Title: APZ42_023823 (Ubiquinone biosynthesis protein) in Daphnia magna

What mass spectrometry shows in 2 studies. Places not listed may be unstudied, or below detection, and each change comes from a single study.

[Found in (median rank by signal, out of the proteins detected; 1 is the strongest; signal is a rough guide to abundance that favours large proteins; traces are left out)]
whole organism [rank 1300 of 2300 (1 study)]
gut [rank 2100 of 5000 (1 study)]
whole body [rank 2000 of 4400 (1 study)]